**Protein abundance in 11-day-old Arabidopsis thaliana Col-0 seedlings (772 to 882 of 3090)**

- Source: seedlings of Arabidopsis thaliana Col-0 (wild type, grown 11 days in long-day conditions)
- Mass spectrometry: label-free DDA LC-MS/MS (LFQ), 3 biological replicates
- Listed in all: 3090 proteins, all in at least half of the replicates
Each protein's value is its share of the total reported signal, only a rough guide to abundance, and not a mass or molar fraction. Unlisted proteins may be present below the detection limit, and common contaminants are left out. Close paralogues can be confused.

| gene | description | abundance (%) | detected in |
| --- | --- | --- | --- |
| CCD4 | Probable carotenoid cleavage dioxygenase 4, chloroplastic | 0.012 | 3/3 |
| SS1 | Starch synthase 1, chloroplastic/amyloplastic | 0.012 | 3/3 |
| CYTB5-E | Cytochrome b5 isoform E | 0.012 | 3/3 |
| RPN11 | 26S proteasome non-ATPase regulatory subunit 14 homolog | 0.012 | 3/3 |
| OVA6 | Proline--tRNA ligase, chloroplastic/mitochondrial | 0.012 | 3/3 |
| P5CSA | Delta-1-pyrroline-5-carboxylate synthase A | 0.012 | 3/3 |
| AT4G09040 | RNA-binding (RRM/RBD/RNP motifs) family protein | 0.012 | 3/3 |
| EMB2761 | Threonine--tRNA ligase, chloroplastic/mitochondrial 2 | 0.012 | 3/3 |
| SPP2 | Probable sucrose-phosphatase 2 | 0.012 | 3/3 |
| GRF5 | 14-3-3-like protein GF14 upsilon | 0.012 | 3/3 |
| RPL13AB | Large ribosomal subunit protein uL13y | 0.012 | 3/3 |
| At4g10480 | Nascent polypeptide-associated complex subunit alpha-like protein 4 | 0.012 | 3/3 |
| DBP | Remorin | 0.012 | 3/3 |
| BCAT3 | Branched-chain-amino-acid aminotransferase 3, chloroplastic | 0.012 | 3/3 |
| RPS27D | Small ribosomal subunit protein eS27w | 0.012 | 3/3 |
| At5g13450 | ATP synthase subunit O, mitochondrial | 0.012 | 3/3 |
| At1g78830 | EP1-like glycoprotein 2 | 0.012 | 3/3 |
| RPT6A/RPT6B | 26S proteasome regulatory subunit 8 homolog A | 0.012 | 3/3 |
| At2g21390 | Coatomer subunit alpha-2 | 0.012 | 3/3 |
| AT3G23700.1 | Nucleic acid-binding proteins superfamily | 0.012 | 3/3 |
| CDC48A | Cell division control protein 48 homolog A | 0.012 | 3/3 |
| AT5G25754 | RNA polymerase I-associated factor PAF67 | 0.012 | 3/3 |
| SAL1 | 3'(2'),5'-bisphosphate nucleotidase 1 | 0.012 | 3/3 |
| RCCR | Red chlorophyll catabolite reductase, chloroplastic | 0.012 | 3/3 |
| PPD5 | PsbP domain-containing protein 5, chloroplastic | 0.012 | 3/3 |
| RPS30A | Small ribosomal subunit protein eS30z/eS30y/eS30x | 0.012 | 3/3 |
| OOP | Organellar oligopeptidase A, chloroplastic/mitochondrial | 0.012 | 3/3 |
| FKBP62 | Peptidyl-prolyl cis-trans isomerase FKBP62 | 0.012 | 3/3 |
| CCT2 | T-complex protein 1 subunit beta | 0.012 | 3/3 |
| HSP90-2 | Heat shock protein 90-2 | 0.012 | 3/3 |
| At1g80480 | plastid transcriptionally active 17 | 0.012 | 3/3 |
| FTSH8 | ATP-dependent zinc metalloprotease FTSH 8, chloroplastic | 0.012 | 3/3 |
| At1g75280 | Isoflavone reductase homolog P3 | 0.011 | 3/3 |
| ADF3 | Actin-depolymerizing factor 3 | 0.011 | 3/3 |
| SDH1-1 | Succinate dehydrogenase [ubiquinone] flavoprotein subunit 1, mitochondrial | 0.011 | 3/3 |
| RPS19A | Small ribosomal subunit protein eS19z | 0.011 | 3/3 |
| HINT1 | Adenylylsulfatase HINT1 | 0.011 | 3/3 |
| OTC | Ornithine transcarbamylase, chloroplastic | 0.011 | 3/3 |
| PNSL1 | Photosynthetic NDH subunit of lumenal location 1, chloroplastic | 0.011 | 3/3 |
| RABH1B/RABH1E | Ras-related protein RABH1b | 0.011 | 3/3 |
| AT2G21385 | unknown protein | 0.011 | 3/3 |
| NAP1;2 | Nucleosome assembly protein 1;2 | 0.011 | 3/3 |
| CCT5 | T-complex protein 1 subunit epsilon | 0.011 | 3/3 |
| At2g27730 | Uncharacterized protein At2g27730, mitochondrial | 0.011 | 3/3 |
| NIA2 | Nitrate reductase [NADH] 2 | 0.011 | 3/3 |
| ALDH2C4 | Aldehyde dehydrogenase family 2 member C4 | 0.011 | 3/3 |
| FTRC | Ferredoxin-thioredoxin reductase catalytic chain, chloroplastic | 0.011 | 3/3 |
| OPR1 | 12-oxophytodienoate reductase 1 | 0.011 | 3/3 |
| RPL27C | Large ribosomal subunit protein eL27x | 0.011 | 3/3 |
| PMDH1 | Malate dehydrogenase 1, peroxisomal | 0.011 | 3/3 |
| At3g63540 | Thylakoid lumenal 19 kDa protein, chloroplastic | 0.011 | 3/3 |
| At1g04170 | eukaryotic translation initiation factor 2 gamma subunit | 0.011 | 3/3 |
| GSTL2 | Glutathione S-transferase L2, chloroplastic | 0.011 | 3/3 |
| SPDSYN1 | Spermidine synthase 1 | 0.011 | 3/3 |
| JAL33 | Jacalin-related lectin 33 | 0.011 | 3/3 |
| PNSB2 | Photosynthetic NDH subunit of subcomplex B 2, chloroplastic | 0.011 | 3/3 |
| LPCAT1/LPCAT2 | Lysophospholipid acyltransferase 1 | 0.011 | 3/3 |
| FTSZ1 | Cell division protein FtsZ homolog 1, chloroplastic | 0.011 | 3/3 |
| SYT1 | Synaptotagmin-1 | 0.011 | 3/3 |
| RPS5A | Small ribosomal subunit protein uS7z | 0.011 | 3/3 |
| At1g58270 | TRAF-like family protein | 0.011 | 3/3 |
| GATB | Glutamyl-tRNA(Gln) amidotransferase subunit B, chloroplastic/mitochondrial | 0.011 | 3/3 |
| PFP-ALPHA1 | Pyrophosphate--fructose 6-phosphate 1-phosphotransferase subunit alpha 1 | 0.011 | 3/3 |
| AMC4 | Metacaspase-4 | 0.011 | 3/3 |
| At4g39970 | Haloacid dehalogenase-like hydrolase domain-containing protein At4g39970 | 0.011 | 3/3 |
| At1g56110 | homolog of nucleolar protein NOP56 | 0.011 | 3/3 |
| RPT5A/RPT5B | 26S proteasome regulatory subunit 6A homolog A | 0.011 | 3/3 |
| CCOAOMT1 | Caffeoyl-CoA O-methyltransferase 1 | 0.01 | 3/3 |
| AT3G27160.1 | Ribosomal protein S21 family protein | 0.01 | 3/3 |
| KEA1 | K(+) efflux antiporter 1, chloroplastic | 0.01 | 3/3 |
| PBA1 | Proteasome subunit beta type-6 | 0.01 | 3/3 |
| At2g21530 | SMAD/FHA domain-containing protein | 0.01 | 3/3 |
| AT3G23600 | alpha/beta-Hydrolases superfamily protein | 0.01 | 3/3 |
| GLB1 | Nitrogen regulatory protein P-II homolog | 0.01 | 3/3 |
| ATHX | Thioredoxin X, chloroplastic | 0.01 | 3/3 |
| RNJ | Ribonuclease J | 0.01 | 3/3 |
| EMB2247 | Valine--tRNA ligase, chloroplastic/mitochondrial 2 | 0.01 | 3/3 |
| CYP18-3 | Peptidyl-prolyl cis-trans isomerase CYP18-3 | 0.01 | 3/3 |
| At5g46580 | Pentatricopeptide repeat-containing protein At5g46580, chloroplastic | 0.01 | 3/3 |
| ALDH6B2 | Methylmalonate-semialdehyde dehydrogenase [acylating], mitochondrial | 0.01 | 3/3 |
| NAD-ME2 | NAD-dependent malic enzyme 2, mitochondrial | 0.01 | 3/3 |
| At3g05900 | neurofilament protein-related | 0.01 | 3/3 |
| ndhU | NAD(P)H-quinone oxidoreductase subunit U, chloroplastic | 0.01 | 3/3 |
| At1g32220 | Uncharacterized protein At1g32220, chloroplastic | 0.01 | 3/3 |
| CLPT1 | ATP-dependent Clp protease ATP-binding subunit CLPT1, chloroplastic | 0.01 | 3/3 |
| At1g14345 | NAD(P)-linked oxidoreductase superfamily protein | 0.01 | 3/3 |
| HPR2 | Glyoxylate/hydroxypyruvate reductase A HPR2 | 0.01 | 3/3 |
| At3g55410 | 2-oxoglutarate dehydrogenase, E1 component | 0.01 | 3/3 |
| PRF2 | Profilin-2 | 0.01 | 3/3 |
| CYP73A5 | Trans-cinnamate 4-monooxygenase | 0.01 | 3/3 |
| RPN7 | 26S proteasome non-ATPase regulatory subunit 6 homolog | 0.01 | 3/3 |
| At3g26450 | Polyketide cyclase/dehydrase and lipid transport superfamily protein | 0.01 | 3/3 |
| At3g17020 | Adenine nucleotide alpha hydrolases-like superfamily protein | 0.01 | 3/3 |
| IMPA2 | Importin subunit alpha-2 | 0.01 | 3/3 |
| SBT1.4 | Subtilisin-like protease SBT1.4 | 0.01 | 3/3 |
| KAS2 | 3-oxoacyl-[acyl-carrier-protein] synthase II, chloroplastic | 0.01 | 3/3 |
| RPS19C | Small ribosomal subunit protein eS19x | 0.01 | 3/3 |
| RPS11C | Small ribosomal subunit protein uS17x | 0.0099 | 3/3 |
| At1g72550 | Phenylalanine--tRNA ligase beta subunit, cytoplasmic | 0.0099 | 3/3 |
| TIF3F1 | Eukaryotic translation initiation factor 3 subunit F | 0.0099 | 3/3 |
| AT1G56050.1 | GTP-binding protein-related | 0.0099 | 3/3 |
| EIF2B | Eukaryotic translation initiation factor 2 subunit beta | 0.0099 | 3/3 |
| TWN2 | Valine--tRNA ligase, mitochondrial 1 | 0.0099 | 3/3 |
| AT5G35430.1 | Tetratricopeptide repeat (TPR)-like superfamily protein | 0.0099 | 2/3 |
| CML27 | Probable calcium-binding protein CML27 | 0.0099 | 3/3 |
| ACR12 | ACT domain-containing protein ACR12 | 0.0099 | 3/3 |
| TIL | Temperature-induced lipocalin-1 | 0.0098 | 3/3 |
| CARA | Carbamoyl phosphate synthase small chain, chloroplastic | 0.0098 | 3/3 |
| RPN1A | 26S proteasome non-ATPase regulatory subunit 2 homolog A | 0.0098 | 3/3 |
| PDS | 15-cis-phytoene desaturase, chloroplastic/chromoplastic | 0.0098 | 3/3 |
| CYP37 | Peptidyl-prolyl cis-trans isomerase CYP37, chloroplastic | 0.0098 | 3/3 |